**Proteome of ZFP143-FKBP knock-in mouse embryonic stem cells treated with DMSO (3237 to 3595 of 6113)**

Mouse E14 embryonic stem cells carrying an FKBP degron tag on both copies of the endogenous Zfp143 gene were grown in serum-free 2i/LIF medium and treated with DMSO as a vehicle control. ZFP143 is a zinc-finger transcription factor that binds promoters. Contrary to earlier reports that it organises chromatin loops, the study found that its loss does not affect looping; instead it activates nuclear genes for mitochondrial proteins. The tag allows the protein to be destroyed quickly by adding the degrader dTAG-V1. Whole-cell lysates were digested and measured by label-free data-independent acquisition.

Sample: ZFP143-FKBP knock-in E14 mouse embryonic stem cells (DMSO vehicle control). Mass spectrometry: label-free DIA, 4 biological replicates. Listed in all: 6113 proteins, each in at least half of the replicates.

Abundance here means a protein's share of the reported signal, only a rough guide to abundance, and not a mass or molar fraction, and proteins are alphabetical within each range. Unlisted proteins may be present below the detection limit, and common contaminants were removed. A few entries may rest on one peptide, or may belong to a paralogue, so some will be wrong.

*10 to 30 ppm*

| gene name | protein name |
| --- | --- |
| Abcf3 | ATP-binding cassette sub-family F member 3 |
| Abhd10 | Palmitoyl-protein thioesterase ABHD10, mitochondrial |
| Abl2 | Tyrosine-protein kinase ABL2 |
| Abraxas1 | BRCA1-A complex subunit Abraxas 1 |
| Abraxas2 | BRISC complex subunit Abraxas 2 |
| Acap2 | Arf-GAP with coiled-coil, ANK repeat and PH domain-containing protein 2 |
| Aco1 | Cytoplasmic aconitate hydratase |
| Acsl3 | Fatty acid CoA ligase Acsl3 |
| Acsl4 | Long-chain-fatty-acid--CoA ligase 4 |
| Acss1 | Acetyl-coenzyme A synthetase 2-like, mitochondrial |
| Adat2 | tRNA-specific adenosine deaminase 2 |
| Ago1 | Protein argonaute-1 |
| Akt1s1 | Proline-rich AKT1 substrate 1 |
| Amotl2 | Angiomotin-like protein 2 |
| Anapc2 | Anaphase-promoting complex subunit 2 |
| Ankrd11 | Ankyrin repeat domain-containing protein 11 |
| Ap2a2 | AP-2 complex subunit alpha-2 |
| Araf/Raf1 | Serine/threonine-protein kinase A-Raf |
| Arfgap1 | ADP-ribosylation factor GTPase-activating protein 1 |
| Arhgap12 | Rho GTPase-activating protein 12 |
| Arid3b | AT-rich interactive domain-containing protein 3B |
| Armc10 | Armadillo repeat-containing protein 10 |
| As3mt | Arsenite methyltransferase |
| Ascc2 | Activating signal cointegrator 1 complex subunit 2 |
| Asrgl1 | Isoaspartyl peptidase/L-asparaginase |
| Atg2a | Autophagy-related protein 2 homolog A |
| Bag1 | BAG family molecular chaperone regulator 1 |
| Bcl7b | B-cell CLL/lymphoma 7 protein family member B |
| Bloc1s3 | Biogenesis of lysosome-related organelles complex 1 subunit 3 |
| Bltp2 | Bridge-like lipid transfer protein family member 2 |
| Brd7 | Bromodomain-containing protein 7 |
| Brd9 | Bromodomain-containing protein 9 |
| Brk1 | Protein BRICK1 |
| Brwd1 | Bromodomain and WD repeat-containing protein 1 |
| Ca13 | Carbonic anhydrase 13 |
| Cand2 | Cullin-associated NEDD8-dissociated protein 2 |
| Capn5 | Calpain-5 |
| Cbx7 | Chromobox protein homolog 7 |
| Ccdc59 | Thyroid transcription factor 1-associated protein 26 |
| Ccdc88a | Girdin |
| Cdc34 | Ubiquitin-conjugating enzyme E2 R1 |
| Cdk5rap2 | CDK5 regulatory subunit-associated protein 2 |
| Cdkn2a | Tumor suppressor ARF |
| Cecr2 | Chromatin remodeling regulator CECR2 |
| Cenpa | Histone H3-like centromeric protein A |
| Cenpu | Centromere protein U |
| Cep250 | Centrosome-associated protein CEP250 |
| Cep43 | Centrosomal protein 43 |
| Cep68 | Centrosomal protein of 68 kDa |
| Cfap20 | Cilia- and flagella-associated protein 20 |
| Chd1l | Chromodomain-helicase-DNA-binding protein 1-like |
| Cisd2 | CDGSH iron-sulfur domain-containing protein 2 |
| Clybl | Citramalyl-CoA lyase, mitochondrial |
| Cmc2 | COX assembly mitochondrial protein 2 homolog |
| Cnnm2 | Metal transporter CNNM2 |
| Cnot10 | CCR4-NOT transcription complex subunit 10 |
| Cnot8 | CCR4-NOT transcription complex subunit 8 |
| Coa6 | Cytochrome c oxidase assembly factor 6 homolog |
| Cog5 | Conserved oligomeric Golgi complex subunit 5 |
| Cox7c | Cytochrome c oxidase subunit 7C, mitochondrial |
| Crocc | Rootletin |
| Csk | Tyrosine-protein kinase CSK |
| Ctnnbl1 | Beta-catenin-like protein 1 |
| Ctsc | Dipeptidyl peptidase 1 |
| Cwc25 | Pre-mRNA-splicing factor CWC25 homolog |
| Cwf19l1 | CWF19-like protein 1 |
| Cxxc1 | CXXC-type zinc finger protein 1 |
| Cyb5r1 | NADH-cytochrome b5 reductase 1 |
| Dab2ip | Disabled homolog 2-interacting protein |
| Dclk2 | Serine/threonine-protein kinase DCLK2 |
| Ddx28 | Probable ATP-dependent RNA helicase DDX28 |
| Degs1 | Sphingolipid delta(4)-desaturase DES1 |
| Dhrs7b | Dehydrogenase/reductase SDR family member 7B |
| Dnttip1 | Deoxynucleotidyltransferase terminal-interacting protein 1 |
| Dock1 | Dedicator of cytokinesis protein 1 |
| Dock7 | Dedicator of cytokinesis protein 7 |
| Dpm3 | Dolichol-phosphate mannosyltransferase subunit 3 |
| Dpysl3 | Dihydropyrimidinase-related protein 3 |
| Dtl | Denticleless protein homolog |
| Ecd | Protein ecdysoneless homolog |
| Eif4g3 | Eukaryotic translation initiation factor 4 gamma 3 |
| Eloa | Elongin-A |
| Ensa | Alpha-endosulfine |
| Ep400 | E1A-binding protein p400 |
| Ephx2 | Bifunctional epoxide hydrolase 2 |
| Epop | Elongin BC and Polycomb repressive complex 2-associated protein |
| Erf | ETS domain-containing transcription factor ERF |
| Esyt1 | Extended synaptotagmin-1 |
| Exd2 | Exonuclease 3'-5' domain-containing protein 2 |
| Exoc6b | Exocyst complex component 6B |
| Exosc3 | Exosome complex component RRP40 |
| Fads1 | Acyl-CoA (8-3)-desaturase |
| Fam83d | Protein FAM83D |
| Fnbp4 | Formin-binding protein 4 |
| Fpgs | Folylpolyglutamate synthase, mitochondrial |
| Fyttd1 | UAP56-interacting factor |
| Gak | Cyclin-G-associated kinase |
| Galk2 | N-acetylgalactosamine kinase |
| Galm | Galactose mutarotase |
| Gatb | Glutamyl-tRNA(Gln) amidotransferase subunit B, mitochondrial |
| Gatd1 | Glutamine amidotransferase-like class 1 domain-containing protein 1 |
| Gcfc2 | Intron Large complex component GCFC2 |
| Git2 | ARF GTPase-activating protein GIT2 |
| Gle1 | mRNA export factor GLE1 |
| Glul | Glutamine synthetase |
| Gng2 | Guanine nucleotide-binding protein G(I)/G(S)/G(O) subunit gamma-2 |
| Gorasp2 | Golgi reassembly-stacking protein 2 |
| Gpatch4 | G patch domain-containing protein 4 |
| Gpn1 | GPN-loop GTPase 1 |
| Gpn3 | GPN-loop GTPase 3 |
| Grcc10 | Protein C10 |
| Grk2 | Beta-adrenergic receptor kinase 1 |
| Gstp2 | Glutathione S-transferase P 2 |
| Gtf2a2 | Transcription initiation factor IIA subunit 2 |
| Gtf3c1 | General transcription factor 3C polypeptide 1 |
| Gtpbp1 | GTP-binding protein 1 |
| Haus3 | HAUS augmin-like complex subunit 3 |
| Hax1 | HCLS1-associated protein X-1 |
| Hdac2 | Histone deacetylase 2 |
| Hddc2 | 5'-deoxynucleotidase HDDC2 |
| Heatr5a | HEAT repeat-containing protein 5A |
| Herc4 | Probable E3 ubiquitin-protein ligase HERC4 |
| Hic2 | Hypermethylated in cancer 2 protein |
| Hip1 | Huntingtin-interacting protein 1 |
| Hltf | Helicase-like transcription factor |
| Hmbox1 | Homeobox-containing protein 1 |
| Hmga2 | High mobility group protein HMGI-C |
| Hook1 | Protein Hook homolog 1 |
| Hook3 | Protein Hook homolog 3 |
| Hpdl | 4-hydroxyphenylpyruvate dioxygenase-like protein |
| Hspg2 | Basement membrane-specific heparan sulfate proteoglycan core protein |
| Htra2 | Serine protease HTRA2, mitochondrial |
| Ifrd1 | Interferon-related developmental regulator 1 |
| Ildr1 | Immunoglobulin-like domain-containing receptor 1 |
| IntS13 | Integrator complex subunit 13 |
| Ints14 | Integrator complex subunit 14 |
| Ints3 | Integrator complex subunit 3 |
| Irf2bp1 | Interferon regulatory factor 2-binding protein 1 |
| Itch | E3 ubiquitin-protein ligase Itchy |
| Itsn1 | Intersectin-1 |
| Jam2 | Junctional adhesion molecule B |
| Kdm4a | Lysine-specific demethylase 4A |
| Khdc3 | KH domain-containing protein 3 |
| Kif13a | Kinesin-like protein KIF13A |
| Kif1b | Kinesin-like protein KIF1B |
| Kif1c/Kif1b | Kinesin-like protein KIF1C |
| Klc2 | Kinesin light chain 2 |
| Klc3/Klc4 | Kinesin light chain 3 |
| Kpna4 | Importin subunit alpha-3 |
| Lamtor2 | Ragulator complex protein LAMTOR2 |
| Ldb1 | LIM domain-binding protein 1 |
| Lemd3 | Inner nuclear membrane protein Man1 |
| Leng8 | Leukocyte receptor cluster member 8 homolog |
| Lims1 | LIM and senescent cell antigen-like-containing domain protein 1 |
| Llgl1 | Lethal(2) giant larvae protein homolog 1 |
| Lman2 | Vesicular integral-membrane protein VIP36 |
| Lnpk | Endoplasmic reticulum junction formation protein lunapark |
| Maged1 | Melanoma-associated antigen D1 |
| Magi1 | Membrane-associated guanylate kinase, WW and PDZ domain-containing protein 1 |
| Magt1 | Dolichyl-diphosphooligosaccharide--protein glycosyltransferase subunit MAGT1 |
| Map7 | Ensconsin |
| Maz | Myc-associated zinc finger protein |
| Mccc2 | Methylcrotonoyl-CoA carboxylase beta chain, mitochondrial |
| Mcm3ap | Germinal-center associated nuclear protein |
| Med10 | Mediator of RNA polymerase II transcription subunit 10 |
| Med8 | Mediator of RNA polymerase II transcription subunit 8 |
| Metap2 | Methionine aminopeptidase 2 |
| Mettl16 | RNA N(6)-adenosine-methyltransferase METTL16 |
| Micos13 | MICOS complex subunit MIC13 |
| Mkln1 | Muskelin |
| Mlh1 | DNA mismatch repair protein Mlh1 |
| Mms19 | MMS19 nucleotide excision repair protein homolog |
| Morc1 | MORC family CW-type zinc finger protein 1 |
| Morc2a | ATPase MORC2A |
| Mrpl16 | Large ribosomal subunit protein uL16m |
| Mrpl3 | Large ribosomal subunit protein uL3m |
| Mrpl48 | Large ribosomal subunit protein mL48 |
| Mrpl54 | Large ribosomal subunit protein mL54 |
| Mrps18a | Large ribosomal subunit protein mL66 |
| Mrtfb/Mrtfa | Myocardin-related transcription factor B |
| Msantd2 | Myb/SANT-like DNA-binding domain-containing protein 2 |
| Mtcl1 | Microtubule cross-linking factor 1 |
| Mtg1 | Mitochondrial ribosome-associated GTPase 1 |
| Mtm1 | Myotubularin |
| Mtmr12 | Myotubularin-related protein 12 |
| Mtnap1 | Mitochondrial nucleoid-associated protein 1 |
| Mtr | Methionine synthase |
| Mus81 | Structure-specific endonuclease subunit MUS81 |
| Myo10 | Unconventional myosin-X |
| N4bp1 | NEDD4-binding protein 1 |
| N4bp3 | NEDD4-binding protein 3 |
| Nadk2 | NAD kinase 2, mitochondrial |
| Nbn | Nibrin |
| Ncor2 | Nuclear receptor corepressor 2 |
| Nde1 | Nuclear distribution protein nudE homolog 1 |
| Ndufa10 | NADH dehydrogenase [ubiquinone] 1 alpha subcomplex subunit 10, mitochondrial |
| Ndufa13 | NADH dehydrogenase [ubiquinone] 1 alpha subcomplex subunit 13 |
| Ndufb7 | NADH dehydrogenase [ubiquinone] 1 beta subcomplex subunit 7 |
| Ndufs5 | NADH dehydrogenase [ubiquinone] iron-sulfur protein 5 |
| Nedd1 | Protein NEDD1 |
| Nhlrc2 | NHL repeat-containing protein 2 |
| Niban1 | Protein Niban 1 |
| Nid1 | Nidogen-1 |
| Nid2 | Nidogen-2 |
| Noa1 | Nitric oxide-associated protein 1 |
| Nol11 | Nucleolar protein 11 |
| Nol12 | Nucleolar protein 12 |
| Npl | N-acetylneuraminate lyase |
| Nqo2 | Ribosyldihydronicotinamide dehydrogenase [quinone] |
| Nr2c2 | Nuclear receptor subfamily 2 group C member 2 |
| Nradd | Death domain-containing membrane protein NRADD |
| Nsd3 | Histone-lysine N-methyltransferase NSD3 |
| Ntmt1 | N-terminal Xaa-Pro-Lys N-methyltransferase 1 |
| ObI1 | Zinc finger protein OBI1 |
| Osbp | Oxysterol-binding protein 1 |
| Osbpl1a | Oxysterol-binding protein-related protein 1 |
| P3h1 | Prolyl 3-hydroxylase 1 |
| Papolg | Poly(A) polymerase gamma |
| Paxbp1 | PAX3- and PAX7-binding protein 1 |
| Pcbd2 | Pterin-4-alpha-carbinolamine dehydratase 2 |
| Pdcd4 | Programmed cell death protein 4 |
| Pdcd6 | Programmed cell death protein 6 |
| Pdcl3 | Phosducin-like protein 3 |
| Pdk3 | [Pyruvate dehydrogenase (acetyl-transferring)] kinase isozyme 3, mitochondrial |
| Pdrg1 | p53 and DNA damage-regulated protein 1 |
| Pecam1 | Platelet endothelial cell adhesion molecule |
| Pecr | Peroxisomal trans-2-enoyl-CoA reductase |
| Pex11b | Peroxisomal membrane protein 11B |
| Pex19 | Peroxisomal biogenesis factor 19 |
| Phf8 | Histone lysine demethylase PHF8 |
| Pias2 | E3 SUMO-protein ligase PIAS2 |
| Pias3/Pias2 | E3 SUMO-protein ligase PIAS3 |
| Pip4p1 | Type 1 phosphatidylinositol 4,5-bisphosphate 4-phosphatase |
| Pkp4 | Plakophilin-4 |
| Plod3 | Multifunctional procollagen lysine hydroxylase and glycosyltransferase LH3 |
| Pls1/Pls3 | Plastin-1 |
| Pole4 | DNA polymerase epsilon subunit 4 |
| Pop7 | Ribonuclease P protein subunit p20 |
| Postn | Periostin |
| Ppil3 | Peptidyl-prolyl cis-trans isomerase-like 3 |
| Ppil4 | Peptidyl-prolyl cis-trans isomerase-like 4 |
| Ppip5k1/Ppip5k2 | Inositol hexakisphosphate and diphosphoinositol-pentakisphosphate kinase 1 |
| Ppp1r11 | E3 ubiquitin-protein ligase PPP1R11 |
| Ppp1r13l | RelA-associated inhibitor |
| Ppp1r21 | Protein phosphatase 1 regulatory subunit 21 |
| Ppp2r5e | Serine/threonine-protein phosphatase 2A 56 kDa regulatory subunit epsilon isoform |
| Ppp3cb | Serine/threonine-protein phosphatase 2B catalytic subunit beta isoform |
| Prkrip1 | PRKR-interacting protein 1 |
| Psmb3 | Proteasome subunit beta type-3 |
| Psmc3ip | Homologous-pairing protein 2 homolog |
| Ptk2 | Focal adhesion kinase 1 |
| Ptp4a1 | Protein tyrosine phosphatase type IVA 1 |
| Q91V76 | Ester hydrolase C11orf54 homolog |
| Rab4a | Ras-related protein Rab-4A |
| Rabggtb | Geranylgeranyl transferase type-2 subunit beta |
| Rad51 | DNA repair protein RAD51 homolog 1 |
| Ralgapb | Ral GTPase-activating protein subunit beta |
| Rbm45 | RNA-binding protein 45 |
| Rbms2 | RNA-binding motif, single-stranded-interacting protein 2 |
| Rbpj | Recombining binding protein suppressor of hairless |
| Reps1 | RalBP1-associated Eps domain-containing protein 1 |
| Resf1 | Retroelement silencing factor 1 |
| Rfx1 | MHC class II regulatory factor RFX1 |
| Riox1 | Ribosomal oxygenase 1 |
| Riox2 | Ribosomal oxygenase 2 |
| Romo1 | Reactive oxygen species modulator 1 |
| Rras2 | Ras-related protein R-Ras2 |
| Rrp36 | Ribosomal RNA processing protein 36 homolog |
| Rsbn1 | Lysine-specific demethylase 9 |
| Rtel1 | Regulator of telomere elongation helicase 1 |
| Sacm1l | Phosphatidylinositol-3-phosphatase SAC1 |
| Sass6 | Spindle assembly abnormal protein 6 homolog |
| Sccpdh | Saccharopine dehydrogenase-like oxidoreductase |
| Scly | Selenocysteine lyase |
| Scyl1 | N-terminal kinase-like protein |
| Sdcbp | Syntenin-1 |
| Sdhaf2 | Succinate dehydrogenase assembly factor 2, mitochondrial |
| Sec61a1 | Protein transport protein Sec61 subunit alpha isoform 1 |
| Sh3bp5l | SH3 domain-binding protein 5-like |
| Shroom3 | Protein Shroom3 |
| Sinhcaf | SIN3-HDAC complex-associated factor |
| Ska3 | SKA complex subunit 3 |
| Slain2 | SLAIN motif-containing protein 2 |
| Slc33a1 | Acetyl-coenzyme A transporter 1 |
| Slc7a3 | Cationic amino acid transporter 3 |
| Slu7 | Pre-mRNA-splicing factor SLU7 |
| Smarcd3 | SWI/SNF-related matrix-associated actin-dependent regulator of chromatin subfamily D member 3 |
| Smc6 | Structural maintenance of chromosomes protein 6 |
| Smg6 | Telomerase-binding protein EST1A |
| Smim20 | Small integral membrane protein 20 |
| Sos1 | Son of sevenless homolog 1 |
| Sp3 | Transcription factor Sp3 |
| Spns1 | Protein spinster homolog 1 |
| Sptlc1 | Serine palmitoyltransferase 1 |
| Srfbp1 | Serum response factor-binding protein 1 |
| Srgap2 | SLIT-ROBO Rho GTPase-activating protein 2 |
| Ssr3 | Translocon-associated protein subunit gamma |
| Stam | Signal transducing adapter molecule 1 |
| Stk38 | Serine/threonine-protein kinase 38 |
| Strn | Striatin |
| Strn3 | Striatin-3 |
| Stx7 | Syntaxin-7 |
| Supv3l1 | ATP-dependent RNA helicase SUPV3L1, mitochondrial |
| Surf2 | Surfeit locus protein 2 |
| Syk | Tyrosine-protein kinase SYK |
| Sympk | Symplekin |
| Synj2bp | Synaptojanin-2-binding protein |
| Tacc1/Tacc2 | Transforming acidic coiled-coil-containing protein 1 |
| Taco1 | Translational activator of cytochrome c oxidase 1 |
| Taf6 | Transcription initiation factor TFIID subunit 6 |
| Tbc1d23 | TBC1 domain family member 23 |
| Tbl3 | Transducin beta-like protein 3 |
| Terf2 | Telomeric repeat-binding factor 2 |
| Terf2ip | Telomeric repeat-binding factor 2-interacting protein 1 |
| Tgs1 | Trimethylguanosine synthase |
| Timmdc1 | Complex I assembly factor TIMMDC1, mitochondrial |
| Tmem160 | Transmembrane protein 160 |
| Tmf1 | TATA element modulatory factor |
| Tmx1 | Thioredoxin-related transmembrane protein 1 |
| Tnip1 | TNFAIP3-interacting protein 1 |
| Topbp1 | DNA topoisomerase 2-binding protein 1 |
| Tradd | Tumor necrosis factor receptor type 1-associated DEATH domain protein |
| Trappc1 | Trafficking protein particle complex subunit 1 |
| Trmt1l | tRNA (guanine(27)-N(2))-dimethyltransferase |
| Trub1 | Pseudouridylate synthase TRUB1 |
| Ttf2 | Transcription termination factor 2 |
| Ttll12 | Tubulin--tyrosine ligase-like protein 12 |
| Tuba8 | Tubulin alpha-8 chain |
| Tulp3 | Tubby-related protein 3 |
| Ubald2 | UBA-like domain-containing protein 2 |
| Ube3a | Ubiquitin-protein ligase E3A |
| Ubxn6 | UBX domain-containing protein 6 |
| Ufl1 | E3 UFM1-protein ligase 1 |
| Ulk1 | Serine/threonine-protein kinase ULK1 |
| Uqcc3 | Ubiquinol-cytochrome-c reductase complex assembly factor 3 |
| Uqcr10 | Cytochrome b-c1 complex subunit 9 |
| Usp47 | Ubiquitin carboxyl-terminal hydrolase 47 |
| Utp23 | rRNA-processing protein UTP23 homolog |
| Vps11 | Vacuolar protein sorting-associated protein 11 homolog |
| Vps16 | Vacuolar protein sorting-associated protein 16 homolog |
| Vps25 | Vacuolar protein-sorting-associated protein 25 |
| Vps28 | Vacuolar protein sorting-associated protein 28 homolog |
| Wbp4 | WW domain-binding protein 4 |
| Wdr55 | WD repeat-containing protein 55 |
| Wdr62 | WD repeat-containing protein 62 |
| Xab2 | Pre-mRNA-splicing factor SYF1 |
| Xpnpep3 | Xaa-Pro aminopeptidase 3 |
| Xrcc5 | X-ray repair cross-complementing protein 5 |
| Yars2 | Tyrosine--tRNA ligase, mitochondrial |
| Ykt6 | Synaptobrevin homolog YKT6 |
| Zfp120 | Zinc finger protein 120 |
| Zfp809 | Zinc finger protein 809 |
| Zmym2 | Zinc finger MYM-type protein 2 |
| Znf326 | DBIRD complex subunit ZNF326 |
| Znf385a | Zinc finger protein 385A |
| Znf568 | Zinc finger protein 568 |
| Znf830 | Zinc finger protein 830 |
| Znhit2 | Zinc finger HIT domain-containing protein 2 |
| Zw10 | Centromere/kinetochore protein zw10 homolog |